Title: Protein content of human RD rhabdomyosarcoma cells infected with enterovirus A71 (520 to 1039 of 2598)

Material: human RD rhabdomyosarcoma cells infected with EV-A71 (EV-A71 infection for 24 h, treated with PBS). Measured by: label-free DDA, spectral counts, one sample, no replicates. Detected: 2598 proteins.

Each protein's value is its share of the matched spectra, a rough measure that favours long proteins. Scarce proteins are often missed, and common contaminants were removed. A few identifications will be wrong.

SRPRA Signal recognition particle receptor subunit alpha  0.051%
RPS8 Small ribosomal subunit protein eS8  0.051%
TMEM43 Transmembrane protein 43  0.051%
BRIX1 Ribosome biogenesis protein BRX1 homolog  0.051%
MTA2 Metastasis-associated protein MTA2  0.051%
EIF2A Eukaryotic translation initiation factor 2A  0.051%
APMAP Adipocyte plasma membrane-associated protein  0.051%
AMPD2 AMP deaminase 2  0.051%
EIF4H Eukaryotic translation initiation factor 4H  0.051%
TFAM Transcription factor A, mitochondrial  0.051%
RPL18 Large ribosomal subunit protein eL18  0.051%
TWF2 Twinfilin-2  0.051%
MANF Mesencephalic astrocyte-derived neurotrophic factor  0.051%
RPL15 Large ribosomal subunit protein eL15  0.051%
PDLIM3 PDZ and LIM domain protein 3  0.051%
HPRT1 Hypoxanthine-guanine phosphoribosyltransferase  0.051%
PRPF4 U4/U6 small nuclear ribonucleoprotein Prp4  0.051%
CTTN Src substrate cortactin  0.051%
CXorf49 Uncharacterized protein CXorf49  0.051%
DDX42 ATP-dependent RNA helicase DDX42  0.051%
LMNB1 Lamin-B1  0.051%
ECHS1 Enoyl-CoA hydratase, mitochondrial  0.051%
SRP72 Signal recognition particle subunit SRP72  0.051%
NIFK MKI67 FHA domain-interacting nucleolar phosphoprotein  0.051%
ACTR3 Actin-related protein 3  0.051%
CEBPZ CCAAT/enhancer-binding protein zeta  0.051%
RPL28 Large ribosomal subunit protein eL28  0.051%
GNL2 Nucleolar GTP-binding protein 2  0.051%
TCEA1 Transcription elongation factor A protein 1  0.051%
RPS17 Small ribosomal subunit protein eS17  0.048%
VDAC3 Non-selective voltage-gated ion channel VDAC3  0.048%
RPS14 Small ribosomal subunit protein uS11  0.048%
TAGLN2 Transgelin-2  0.048%
PLIN3 Perilipin-3  0.048%
ARHGDIA Rho GDP-dissociation inhibitor 1  0.048%
SEC22B Vesicle-trafficking protein SEC22b  0.048%
RPL11 Large ribosomal subunit protein uL5  0.048%
UBE2V1 Ubiquitin-conjugating enzyme E2 variant 1  0.048%
WDR12 Ribosome biogenesis protein WDR12  0.048%
SSBP1 Single-stranded DNA-binding protein, mitochondrial  0.048%
IPO7 Importin-7  0.048%
PNPT1 Polyribonucleotide nucleotidyltransferase 1, mitochondrial  0.048%
RPN2 Dolichyl-diphosphooligosaccharide--protein glycosyltransferase subunit 2  0.048%
LASP1 LIM and SH3 domain protein 1  0.048%
CBR1 Carbonyl reductase [NADPH] 1  0.048%
HNRNPA0 Heterogeneous nuclear ribonucleoprotein A0  0.048%
NAPA Alpha-soluble NSF attachment protein  0.048%
PRPF19 Pre-mRNA-processing factor 19  0.048%
PSMD5 26S proteasome non-ATPase regulatory subunit 5  0.048%
GPD2 Glycerol-3-phosphate dehydrogenase, mitochondrial  0.048%
CAPRIN1 Caprin-1  0.048%
SMARCA4 SWI/SNF-related matrix-associated actin-dependent regulator of chromatin subfamily A member 4  0.048%
DNM1L Dynamin-1-like protein  0.048%
AKR1B1 Aldo-keto reductase family 1 member B1  0.048%
COL3A1 Collagen alpha-1(III) chain  0.048%
ADAR Double-stranded RNA-specific adenosine deaminase  0.048%
DNAJA2 DnaJ homolog subfamily A member 2  0.048%
RBM4 RNA-binding protein 4  0.048%
PRKAR1A cAMP-dependent protein kinase type I-alpha regulatory subunit  0.048%
GALNT2 Polypeptide N-acetylgalactosaminyltransferase 2  0.048%
ACAA2 3-ketoacyl-CoA thiolase, mitochondrial  0.048%
COPG1 Coatomer subunit gamma-1  0.048%
HDAC2 Histone deacetylase 2  0.048%
NOP14 Nucleolar protein 14  0.048%
GLS Glutaminase kidney isoform, mitochondrial  0.048%
FARSA Phenylalanine--tRNA ligase alpha subunit  0.048%
DDX10 Probable ATP-dependent RNA helicase DDX10  0.048%
EIF5 Eukaryotic translation initiation factor 5  0.048%
GOT2 Aspartate aminotransferase, mitochondrial  0.048%
NOP58 Nucleolar protein 58  0.048%
DEK Protein DEK  0.048%
CCDC124 Coiled-coil domain-containing protein 124  0.048%
LUC7L2 Putative RNA-binding protein Luc7-like 2  0.048%
TPR Nucleoprotein TPR  0.048%
HMGCS1 Hydroxymethylglutaryl-CoA synthase, cytoplasmic  0.048%
ACOT7 Cytosolic acyl coenzyme A thioester hydrolase  0.048%
TES Testin  0.048%
PDHA1 Pyruvate dehydrogenase E1 component subunit alpha, somatic form, mitochondrial  0.048%
SNX1 Sorting nexin-1  0.048%
ARHGEF2 Rho guanine nucleotide exchange factor 2  0.048%
XRN2 5'-3' exoribonuclease 2  0.048%
AP3B1 AP-3 complex subunit beta-1  0.048%
KHSRP Far upstream element-binding protein 2  0.048%
NAMPT Nicotinamide phosphoribosyltransferase  0.048%
THUMPD1 THUMP domain-containing protein 1  0.048%
GATAD2A Transcriptional repressor p66-alpha  0.044%
PNP Purine nucleoside phosphorylase  0.044%
GSR Glutathione reductase, mitochondrial  0.044%
ATAD2 ATPase family AAA domain-containing protein 2  0.044%
ZC3HAV1L Zinc finger CCCH-type antiviral protein 1-like  0.044%
IGF2BP2 Insulin-like growth factor 2 mRNA-binding protein 2  0.044%
ESF1 ESF1 homolog  0.044%
HDGF Hepatoma-derived growth factor  0.044%
IDH2 Isocitrate dehydrogenase [NADP], mitochondrial  0.044%
PRDX2 Peroxiredoxin-2  0.044%
ERP29 Endoplasmic reticulum resident protein 29  0.044%
PSME2 Proteasome activator complex subunit 2  0.044%
VPS4B Vacuolar protein sorting-associated protein 4B  0.044%
RPL24 Large ribosomal subunit protein eL24  0.044%
PSMB5 Proteasome subunit beta type-5  0.044%
SART1 U4/U6.U5 tri-snRNP-associated protein 1  0.044%
SLC25A3 Solute carrier family 25 member 3  0.044%
NCAPD2 Condensin complex subunit 1  0.044%
PSMD7 26S proteasome non-ATPase regulatory subunit 7  0.044%
DTYMK Thymidylate kinase  0.044%
TATDN1 Deoxyribonuclease TATDN1  0.044%
SNRPD2 Small nuclear ribonucleoprotein Sm D2  0.044%
G6PD Glucose-6-phosphate 1-dehydrogenase  0.044%
RDX Radixin  0.044%
H3C1 Histone H3.1  0.044%
CYFIP1 Cytoplasmic FMR1-interacting protein 1  0.044%
FAM50A Protein FAM50A  0.044%
BUB3 Mitotic checkpoint protein BUB3  0.044%
SNX6 Sorting nexin-6  0.044%
RECQL ATP-dependent DNA helicase Q1  0.044%
FKBP3 Peptidyl-prolyl cis-trans isomerase FKBP3  0.044%
DDX18 ATP-dependent RNA helicase DDX18  0.044%
PNN Pinin  0.044%
PSMD4 26S proteasome non-ATPase regulatory subunit 4  0.044%
RPL14 Large ribosomal subunit protein eL14  0.044%
VPS26A Vacuolar protein sorting-associated protein 26A  0.044%
UTP14A U3 small nucleolar RNA-associated protein 14 homolog A  0.044%
SNX3 Sorting nexin-3  0.044%
SNRPB Small nuclear ribonucleoprotein-associated proteins B and B'  0.044%
PPID Peptidyl-prolyl cis-trans isomerase D  0.044%
PACSIN2 Protein kinase C and casein kinase substrate in neurons protein 2  0.044%
UCHL5 Ubiquitin carboxyl-terminal hydrolase isozyme L5  0.044%
PPP2R2A Serine/threonine-protein phosphatase 2A 55 kDa regulatory subunit B alpha isoform  0.044%
RO60 RNA-binding protein RO60  0.044%
PSMD6 26S proteasome non-ATPase regulatory subunit 6  0.044%
RNH1 Ribonuclease inhibitor  0.044%
RPRD1B Regulation of nuclear pre-mRNA domain-containing protein 1B  0.044%
GSTM1 Glutathione S-transferase Mu 1  0.044%
CNDP2 Cytosolic non-specific dipeptidase  0.044%
FH Fumarate hydratase, mitochondrial  0.044%
CSK Tyrosine-protein kinase CSK  0.044%
SLC25A13 Electrogenic aspartate/glutamate antiporter SLC25A13, mitochondrial  0.044%
TTLL12 Tubulin--tyrosine ligase-like protein 12  0.044%
IDH3B Isocitrate dehydrogenase [NAD] subunit beta, mitochondrial  0.044%
YWHAH 14-3-3 protein eta  0.044%
TRIM25 E3 ubiquitin/ISG15 ligase TRIM25  0.044%
NAP1L1 Nucleosome assembly protein 1-like 1  0.044%
TSR1 Pre-rRNA-processing protein TSR1 homolog  0.044%
BAG2 BAG family molecular chaperone regulator 2  0.044%
THOP1 Thimet oligopeptidase  0.044%
ELAVL1 ELAV-like protein 1  0.044%
GNPDA1 Glucosamine-6-phosphate deaminase 1  0.044%
NQO1 NAD(P)H dehydrogenase [quinone] 1  0.044%
GSTM3 Glutathione S-transferase Mu 3  0.044%
SRP54 Signal recognition particle subunit SRP54  0.044%
GLRX3 Glutaredoxin-3  0.044%
HNRNPUL1 Heterogeneous nuclear ribonucleoprotein U-like protein 1  0.044%
TRMT10C tRNA methyltransferase 10 homolog C  0.044%
KARS1 Lysine--tRNA ligase  0.044%
ASNS Asparagine synthetase [glutamine-hydrolyzing]  0.044%
ABCF2 ATP-binding cassette sub-family F member 2  0.044%
SRSF9 Serine/arginine-rich splicing factor 9  0.044%
PTPN11 Tyrosine-protein phosphatase non-receptor type 11  0.044%
VPS35 Vacuolar protein sorting-associated protein 35  0.044%
NOMO1 BOS complex subunit NOMO1  0.044%
PCNA Proliferating cell nuclear antigen  0.044%
METAP2 Methionine aminopeptidase 2  0.044%
DRG1 Developmentally-regulated GTP-binding protein 1  0.044%
ENO3 Beta-enolase  0.041%
ATP5PO ATP synthase peripheral stalk subunit OSCP, mitochondrial  0.041%
EZR Ezrin  0.041%
BCLAF1 Bcl-2-associated transcription factor 1  0.041%
UCHL1 Ubiquitin carboxyl-terminal hydrolase isozyme L1  0.041%
RPL35A Large ribosomal subunit protein eL33  0.041%
UPF1 Regulator of nonsense transcripts 1  0.041%
HCFC1 Host cell factor 1  0.041%
ZFR Zinc finger RNA-binding protein  0.041%
RPL13 Large ribosomal subunit protein eL13  0.041%
YWHAB 14-3-3 protein beta/alpha  0.041%
SLC25A11 Mitochondrial 2-oxoglutarate/malate carrier protein  0.041%
RRP1B Ribosomal RNA processing protein 1 homolog B  0.041%
TPD52L2 Tumor protein D54  0.041%
RANBP1 Ran-specific GTPase-activating protein  0.041%
BCCIP BRCA2 and CDKN1A-interacting protein  0.041%
ATP6V1E1 V-type proton ATPase subunit E 1  0.041%
MRPS22 Small ribosomal subunit protein mS22  0.041%
ERLIN2 Erlin-2  0.041%
SNRPA1 U2 small nuclear ribonucleoprotein A'  0.041%
NDUFS3 NADH dehydrogenase [ubiquinone] iron-sulfur protein 3, mitochondrial  0.041%
UQCRC2 Cytochrome b-c1 complex subunit 2, mitochondrial  0.041%
VAPB Vesicle-associated membrane protein-associated protein B/C  0.041%
CAPZA1 F-actin-capping protein subunit alpha-1  0.041%
BYSL Bystin  0.041%
RAE1 mRNA export factor RAE1  0.041%
RAB2A Ras-related protein Rab-2A  0.041%
RRP12 RRP12-like protein  0.041%
NANS N-acetylneuraminate-9-phosphate synthase  0.041%
EEF1D Elongation factor 1-delta  0.041%
SRM Spermidine synthase  0.041%
PUS7 Pseudouridylate synthase 7 homolog  0.041%
UBAP2L Ubiquitin-associated protein 2-like  0.041%
UQCRC1 Cytochrome b-c1 complex subunit 1, mitochondrial  0.041%
CPNE3 Copine-3  0.041%
GLOD4 Glyoxalase domain-containing protein 4  0.041%
EIF3I Eukaryotic translation initiation factor 3 subunit I  0.041%
POLR1G DNA-directed RNA polymerase I subunit RPA34  0.041%
DNAJC8 DnaJ homolog subfamily C member 8  0.041%
AP2M1 AP-2 complex subunit mu  0.041%
MAP1A Microtubule-associated protein 1A  0.041%
CTSD Cathepsin D  0.041%
MYL12A Myosin regulatory light chain 12A  0.041%
PLEC Plectin  0.041%
RPL31 Large ribosomal subunit protein eL31  0.041%
PSMA5 Proteasome subunit alpha type-5  0.041%
RBM39 RNA-binding protein 39  0.041%
AIP AH receptor-interacting protein  0.041%
AGPS Alkyldihydroxyacetonephosphate synthase, peroxisomal  0.041%
VBP1 Prefoldin subunit 3  0.041%
DDOST Dolichyl-diphosphooligosaccharide--protein glycosyltransferase 48 kDa subunit  0.041%
METAP1 Methionine aminopeptidase 1  0.041%
PRKRA Interferon-inducible double-stranded RNA-dependent protein kinase activator A  0.041%
TYMS Thymidylate synthase  0.041%
PDCD11 Protein RRP5 homolog  0.041%
PUF60 Poly(U)-binding-splicing factor PUF60  0.041%
ANP32B Acidic leucine-rich nuclear phosphoprotein 32 family member B  0.041%
KTN1 Kinectin  0.041%
PAPSS1 Bifunctional 3'-phosphoadenosine 5'-phosphosulfate synthase 1  0.041%
HSD17B10 3-hydroxyacyl-CoA dehydrogenase type-2  0.041%
PSMA2 Proteasome subunit alpha type-2  0.041%
SH3GLB1 Endophilin-B1  0.041%
GNB1 Guanine nucleotide-binding protein G(I)/G(S)/G(T) subunit beta-1  0.041%
POR NADPH--cytochrome P450 reductase  0.041%
YWHAG 14-3-3 protein gamma  0.041%
SRSF7 Serine/arginine-rich splicing factor 7  0.041%
USP7 Ubiquitin carboxyl-terminal hydrolase 7  0.038%
PYGL Glycogen phosphorylase, liver form  0.038%
MAGOH Protein mago nashi homolog  0.038%
RAB5C Ras-related protein Rab-5C  0.038%
MRPS9 Small ribosomal subunit protein uS9m  0.038%
NDUFV1 NADH dehydrogenase [ubiquinone] flavoprotein 1, mitochondrial  0.038%
IFIT1 Antiviral innate immune response effector IFIT1  0.038%
NUDT5 ADP-sugar pyrophosphatase  0.038%
CSRP1 Cysteine and glycine-rich protein 1  0.038%
DCPS m7GpppX diphosphatase  0.038%
OTUB1 Ubiquitin thioesterase OTUB1  0.038%
UBE2I SUMO-conjugating enzyme UBC9  0.038%
HS2ST1 Heparan sulfate 2-O-sulfotransferase 1  0.038%
RPL27A Large ribosomal subunit protein uL15  0.038%
MPST 3-mercaptopyruvate sulfurtransferase  0.038%
ARL3 ADP-ribosylation factor-like protein 3  0.038%
UBE2T Ubiquitin-conjugating enzyme E2 T  0.038%
TMX3 Protein disulfide-isomerase TMX3  0.038%
CBX5 Chromobox protein homolog 5  0.038%
ESD S-formylglutathione hydrolase  0.038%
FEN1 Flap endonuclease 1  0.038%
ESYT1 Extended synaptotagmin-1  0.038%
VAPA Vesicle-associated membrane protein-associated protein A  0.038%
TXNL1 Thioredoxin-like protein 1  0.038%
POFUT1 GDP-fucose protein O-fucosyltransferase 1  0.038%
RAP1B Ras-related protein Rap-1b  0.038%
PRPF40A Pre-mRNA-processing factor 40 homolog A  0.038%
PPP1R8 Nuclear inhibitor of protein phosphatase 1  0.038%
SHMT1 Serine hydroxymethyltransferase, cytosolic  0.038%
ATP5PB ATP synthase peripheral stalk subunit b, mitochondrial  0.038%
PGM1 Phosphoglucomutase-1  0.038%
AIFM1 Apoptosis-inducing factor 1, mitochondrial  0.038%
COX4I1 Cytochrome c oxidase subunit 4 isoform 1, mitochondrial  0.038%
ATAD3A ATPase family AAA domain-containing protein 3A  0.038%
P4HA2 Prolyl 4-hydroxylase subunit alpha-2  0.038%
KIF2A Kinesin-like protein KIF2A  0.038%
ALYREF THO complex subunit 4  0.038%
FERMT2 Fermitin family homolog 2  0.038%
IARS2 Isoleucine--tRNA ligase, mitochondrial  0.038%
RPL21 Large ribosomal subunit protein eL21  0.038%
API5 Apoptosis inhibitor 5  0.038%
SNRNP70 U1 small nuclear ribonucleoprotein 70 kDa  0.038%
UBE2K Ubiquitin-conjugating enzyme E2 K  0.038%
NCOA5 Nuclear receptor coactivator 5  0.038%
PRKCSH Glucosidase 2 subunit beta  0.038%
PNO1 RNA-binding protein PNO1  0.038%
SRRM1 Serine/arginine repetitive matrix protein 1  0.038%
P3H2 Prolyl 3-hydroxylase 2  0.038%
NELFE Negative elongation factor E  0.038%
EIF2AK2 Interferon-induced, double-stranded RNA-activated protein kinase  0.038%
ACADVL Very long-chain specific acyl-CoA dehydrogenase, mitochondrial  0.038%
COPS2 COP9 signalosome complex subunit 2  0.038%
ALKBH5 RNA demethylase ALKBH5  0.038%
BZW2 eIF5-mimic protein 1  0.038%
CHCHD3 MICOS complex subunit MIC19  0.038%
CPSF7 Cleavage and polyadenylation specificity factor subunit 7  0.038%
WBP11 WW domain-binding protein 11  0.038%
ETFB Electron transfer flavoprotein subunit beta  0.038%
SEC63 Translocation protein SEC63 homolog  0.038%
CDK6 Cyclin-dependent kinase 6  0.038%
PRPF3 U4/U6 small nuclear ribonucleoprotein Prp3  0.038%
KRR1 KRR1 small subunit processome component homolog  0.038%
PLS3 Plastin-3  0.038%
HMGB2 High mobility group protein B2  0.038%
ACADM Medium-chain specific acyl-CoA dehydrogenase, mitochondrial  0.038%
RPL35 Large ribosomal subunit protein uL29  0.038%
RBM8A RNA-binding protein 8A  0.038%
DDX47 Probable ATP-dependent RNA helicase DDX47  0.038%
BPNT1 3'(2'),5'-bisphosphate nucleotidase 1  0.038%
WDR43 WD repeat-containing protein 43  0.038%
MTREX Exosome RNA helicase MTR4  0.038%
JPT2 Jupiter microtubule associated homolog 2  0.038%
MSH2 DNA mismatch repair protein Msh2  0.038%
BSG Basigin  0.038%
RBM15 RNA-binding protein 15  0.038%
DDX6 Probable ATP-dependent RNA helicase DDX6  0.038%
CSNK2A2 Casein kinase II subunit alpha'  0.038%
SLC3A2 Amino acid transporter heavy chain SLC3A2  0.038%
VASP Vasodilator-stimulated phosphoprotein  0.038%
TNPO1 Transportin-1  0.038%
CAP2 Adenylyl cyclase-associated protein 2  0.038%
KPNA2 Importin subunit alpha-1  0.038%
GTF2F1 General transcription factor IIF subunit 1  0.038%
RSU1 Ras suppressor protein 1  0.038%
PCM1 Pericentriolar material 1 protein  0.035%
CPSF6 Cleavage and polyadenylation specificity factor subunit 6  0.035%
DHX30 ATP-dependent RNA helicase DHX30  0.035%
TOMM40 Mitochondrial import receptor subunit TOM40 homolog  0.035%
GSS Glutathione synthetase  0.035%
EMG1 Ribosomal RNA small subunit methyltransferase NEP1  0.035%
EPB41L3 Band 4.1-like protein 3  0.035%
NSF Vesicle-fusing ATPase  0.035%
MYO1B Unconventional myosin-Ib  0.035%
SMU1 WD40 repeat-containing protein SMU1  0.035%
CORO1B Coronin-1B  0.035%
FABP3 Fatty acid-binding protein, heart  0.035%
HAT1 Histone acetyltransferase type B catalytic subunit  0.035%
SLIRP SRA stem-loop-interacting RNA-binding protein, mitochondrial  0.035%
ALDH1B1 Aldehyde dehydrogenase X, mitochondrial  0.035%
OCIAD1 OCIA domain-containing protein 1  0.035%
BCHE Cholinesterase  0.035%
CLIC4 Chloride intracellular channel protein 4  0.035%
ST13P4 Putative protein FAM10A4  0.035%
SMARCE1 SWI/SNF-related matrix-associated actin-dependent regulator of chromatin subfamily E member 1  0.035%
CTNND1 Catenin delta-1  0.035%
NDUFA10 NADH dehydrogenase [ubiquinone] 1 alpha subcomplex subunit 10, mitochondrial  0.035%
RPF2 Ribosome production factor 2 homolog  0.035%
PEPD Xaa-Pro dipeptidase  0.035%
GLUL Glutamine synthetase  0.035%
PRPF31 U4/U6 small nuclear ribonucleoprotein Prp31  0.035%
PTPN1 Tyrosine-protein phosphatase non-receptor type 1  0.035%
MYO1C Unconventional myosin-Ic  0.035%
AFG3L2 Mitochondrial inner membrane m-AAA protease component AFG3L2  0.035%
ADGRL2 Adhesion G protein-coupled receptor L2  0.035%
UBE2L3 Ubiquitin-conjugating enzyme E2 L3  0.035%
RBM10 RNA-binding protein 10  0.035%
ECH1 Delta(3,5)-Delta(2,4)-dienoyl-CoA isomerase, mitochondrial  0.035%
ZC2HC1A Zinc finger C2HC domain-containing protein 1A  0.035%
GTF2E2 Transcription initiation factor IIE subunit beta  0.035%
PRMT5 Protein arginine N-methyltransferase 5  0.035%
PSMB7 Proteasome subunit beta type-7  0.035%
SCP2 Sterol carrier protein 2  0.035%
CDV3 Protein CDV3 homolog  0.035%
MEMO1 Protein MEMO1  0.035%
ADK Adenosine kinase  0.035%
PTGR1 Prostaglandin reductase 1  0.035%
PBK Lymphokine-activated killer T-cell-originated protein kinase  0.035%
FDFT1 Squalene synthase  0.035%
NCAPH Condensin complex subunit 2  0.035%
DLST Dihydrolipoyllysine-residue succinyltransferase component of 2-oxoglutarate dehydrogenase complex, mitochondrial  0.035%
COL6A1 Collagen alpha-1(VI) chain  0.035%
GNL1 Guanine nucleotide-binding protein-like 1  0.035%
SAP18 Histone deacetylase complex subunit SAP18  0.035%
MAP2K2 Dual specificity mitogen-activated protein kinase kinase 2  0.035%
SUPT5H Transcription elongation factor SPT5  0.035%
PSMB6 Proteasome subunit beta type-6  0.035%
CAVIN1 Caveolae-associated protein 1  0.035%
BOP1 Ribosome biogenesis protein BOP1  0.035%
CCDC6 Coiled-coil domain-containing protein 6  0.035%
IFIT5 Interferon-induced protein with tetratricopeptide repeats 5  0.035%
DLD Dihydrolipoyl dehydrogenase, mitochondrial  0.035%
EBNA1BP2 Probable rRNA-processing protein EBP2  0.035%
RRS1 Ribosome biogenesis regulatory protein homolog  0.035%
DDX19A ATP-dependent RNA helicase DDX19A  0.035%
ECPAS Proteasome adapter and scaffold protein ECM29  0.035%
POLDIP3 Polymerase delta-interacting protein 3  0.035%
JMJD6 Bifunctional arginine demethylase and lysyl-hydroxylase JMJD6  0.035%
ABHD10 Palmitoyl-protein thioesterase ABHD10, mitochondrial  0.035%
CAMK2D Calcium/calmodulin-dependent protein kinase type II subunit delta  0.035%
ITGAV Integrin alpha-V  0.035%
DYNC1I2 Cytoplasmic dynein 1 intermediate chain 2  0.035%
FAM98A Protein FAM98A  0.035%
SRSF5 Serine/arginine-rich splicing factor 5  0.035%
PSMA3 Proteasome subunit alpha type-3  0.035%
PPM1G Protein phosphatase 1G  0.035%
HNRNPLL Heterogeneous nuclear ribonucleoprotein L-like  0.035%
HMGB3 High mobility group protein B3  0.035%
UTP11 Probable U3 small nucleolar RNA-associated protein 11  0.035%
RPL27 Large ribosomal subunit protein eL27  0.035%
CEP170 Centrosomal protein of 170 kDa  0.035%
PRKAR2A cAMP-dependent protein kinase type II-alpha regulatory subunit  0.035%
NAA50 N-alpha-acetyltransferase 50  0.035%
KHDRBS1 KH domain-containing, RNA-binding, signal transduction-associated protein 1  0.035%
TSN Translin  0.035%
BLMH Bleomycin hydrolase  0.035%
GLG1 Golgi apparatus protein 1  0.035%
XPO5 Exportin-5  0.035%
PSME3 Proteasome activator complex subunit 3  0.035%
PSMB3 Proteasome subunit beta type-3  0.035%
PRPSAP2 Phosphoribosyl pyrophosphate synthase-associated protein 2  0.035%
LARP7 La-related protein 7  0.035%
BRD3 Bromodomain-containing protein 3  0.035%
HNRNPAB Heterogeneous nuclear ribonucleoprotein A/B  0.035%
AP2A1 AP-2 complex subunit alpha-1  0.035%
DNAJB11 DnaJ homolog subfamily B member 11  0.035%
EIF2B1 Translation initiation factor eIF2B subunit alpha  0.035%
TRMT6 tRNA (adenine(58)-N(1))-methyltransferase non-catalytic subunit TRM6  0.035%
NAA10 N-alpha-acetyltransferase 10  0.035%
YKT6 Synaptobrevin homolog YKT6  0.035%
TCERG1 Transcription elongation regulator 1  0.035%
NTN1 Netrin-1  0.035%
AHCYL1 S-adenosylhomocysteine hydrolase-like protein 1  0.035%
RPL36AL Ribosomal protein eL42-like  0.035%
AASDHPPT L-aminoadipate-semialdehyde dehydrogenase-phosphopantetheinyl transferase  0.035%
TXNRD1 Thioredoxin reductase 1, cytoplasmic  0.035%
AIMP2 Aminoacyl tRNA synthase complex-interacting multifunctional protein 2  0.035%
NASP Nuclear autoantigenic sperm protein  0.035%
POLDIP2 Polymerase delta-interacting protein 2  0.035%
TSNAX Translin-associated protein X  0.035%
CYB5R3 NADH-cytochrome b5 reductase 3  0.035%
MAP4K4 Mitogen-activated protein kinase kinase kinase kinase 4  0.035%
MRPL1 Large ribosomal subunit protein uL1m  0.035%
EIF3M Eukaryotic translation initiation factor 3 subunit M  0.035%
RPS12 Small ribosomal subunit protein eS12  0.035%
NIPSNAP1 Protein NipSnap homolog 1  0.035%
PPIF Peptidyl-prolyl cis-trans isomerase F, mitochondrial  0.035%
RFC4 Replication factor C subunit 4  0.035%
PPP5C Serine/threonine-protein phosphatase 5  0.035%
AK1 Adenylate kinase isoenzyme 1  0.035%
CBX3 Chromobox protein homolog 3  0.035%
NCLN BOS complex subunit NCLN  0.035%
LARP1 La-related protein 1  0.035%
MRPL19 Large ribosomal subunit protein bL19m  0.032%
LMAN1 Protein ERGIC-53  0.032%
RPL19 Large ribosomal subunit protein eL19  0.032%
RRP15 RRP15-like protein  0.032%
THYN1 Thymocyte nuclear protein 1  0.032%
CASP3 Caspase-3  0.032%
CDC73 Parafibromin  0.032%
CRK Adapter molecule crk  0.032%
PABPN1 Polyadenylate-binding protein 2  0.032%
SLK STE20-like serine/threonine-protein kinase  0.032%
ANXA11 Annexin A11  0.032%
LIMS1 LIM and senescent cell antigen-like-containing domain protein 1  0.032%
RPL22 Large ribosomal subunit protein eL22  0.032%
TIPRL TIP41-like protein  0.032%
CTCF Transcriptional repressor CTCF  0.032%
DLAT Dihydrolipoyllysine-residue acetyltransferase component of pyruvate dehydrogenase complex, mitochondrial  0.032%
NTMT1 N-terminal Xaa-Pro-Lys N-methyltransferase 1  0.032%
H1-5 Histone H1.5  0.032%
PSMB4 Proteasome subunit beta type-4  0.032%
RPS23 Small ribosomal subunit protein uS12  0.032%
RRP1 Ribosomal RNA processing protein 1 homolog A  0.032%
RPS25 Small ribosomal subunit protein eS25  0.032%
PDAP1 28 kDa heat- and acid-stable phosphoprotein  0.032%
HK2 Hexokinase-2  0.032%
CFL2 Cofilin-2  0.032%
EDF1 Endothelial differentiation-related factor 1  0.032%
CYCS Cytochrome c  0.032%
SF1 Splicing factor 1  0.032%
ARPC1B Actin-related protein 2/3 complex subunit 1B  0.032%
AP3D1 AP-3 complex subunit delta-1  0.032%
MTA1 Metastasis-associated protein MTA1  0.032%
PCBP2 Poly(rC)-binding protein 2  0.032%
RNPEP Aminopeptidase B  0.032%
ADSS2 Adenylosuccinate synthetase isozyme 2  0.032%
TARDBP TAR DNA-binding protein 43  0.032%
HNRNPH3 Heterogeneous nuclear ribonucleoprotein H3  0.032%
ZYX Zyxin  0.032%
SAMM50 Sorting and assembly machinery component 50 homolog  0.032%
SNX12 Sorting nexin-12  0.032%
RNF114 E3 ubiquitin-protein ligase RNF114  0.032%
NUCKS1 Nuclear ubiquitous casein and cyclin-dependent kinase substrate 1  0.032%
ATXN2L Ataxin-2-like protein  0.032%
PGAM5 Serine/threonine-protein phosphatase PGAM5, mitochondrial  0.032%
NDUFAF2 NADH dehydrogenase [ubiquinone] 1 alpha subcomplex assembly factor 2  0.032%
EXOSC10 Exosome complex component 10  0.032%
OGDH 2-oxoglutarate dehydrogenase complex component E1  0.032%
HSD17B12 Very-long-chain 3-oxoacyl-CoA reductase  0.032%
RAB10 Ras-related protein Rab-10  0.032%
GTF2B Transcription initiation factor IIB  0.032%
PPP1R12A Protein phosphatase 1 regulatory subunit 12A  0.032%
HMOX2 Heme oxygenase 2  0.032%
NUMA1 Nuclear mitotic apparatus protein 1  0.032%
MRPL39 Large ribosomal subunit protein mL39  0.032%
CYB5R1 NADH-cytochrome b5 reductase 1  0.032%
CSNK1A1 Casein kinase I isoform alpha  0.032%
LETM1 Mitochondrial proton/calcium exchanger protein  0.032%
GOPC Golgi-associated PDZ and coiled-coil motif-containing protein  0.032%
BTF3L4 Transcription factor BTF3 homolog 4  0.032%
ALDOC Fructose-bisphosphate aldolase C  0.032%
ATP5F1C ATP synthase F(1) complex subunit gamma, mitochondrial  0.032%
HDGFL2 Hepatoma-derived growth factor-related protein 2  0.032%
HLA-A HLA class I histocompatibility antigen, A alpha chain  0.032%
ACTR2 Actin-related protein 2  0.032%
ADSL Adenylosuccinate lyase  0.032%
KPNA4 Importin subunit alpha-3  0.032%
RAB21 Ras-related protein Rab-21  0.032%
BCAP31 B-cell receptor-associated protein 31  0.032%
SORD Sorbitol dehydrogenase  0.032%
GATAD2B Transcriptional repressor p66-beta  0.032%
ACAT1 Acetyl-CoA acetyltransferase, mitochondrial  0.032%
PCYOX1 Prenylcysteine oxidase 1  0.032%
VAT1 Synaptic vesicle membrane protein VAT-1 homolog  0.032%
DSTN Destrin  0.032%
SAFB2 Scaffold attachment factor B2  0.032%
TPM4 Tropomyosin alpha-4 chain  0.032%
CRKL Crk-like protein  0.032%
PTGFRN Prostaglandin F2 receptor negative regulator  0.032%
AKAP8L A-kinase anchor protein 8-like  0.032%
BCAM Basal cell adhesion molecule  0.032%
ZNF512 Zinc finger protein 512  0.032%
MOGS Mannosyl-oligosaccharide glucosidase  0.032%
IPO9 Importin-9  0.032%
RBM17 Splicing factor 45  0.032%
PRKACA cAMP-dependent protein kinase catalytic subunit alpha  0.032%
G3BP2 Ras GTPase-activating protein-binding protein 2  0.032%
DYNC1LI1 Cytoplasmic dynein 1 light intermediate chain 1  0.032%
MTHFD2 Bifunctional methylenetetrahydrofolate dehydrogenase/cyclohydrolase, mitochondrial  0.032%
DUSP12 Dual specificity protein phosphatase 12  0.032%
RNMT mRNA cap guanine-N(7) methyltransferase  0.032%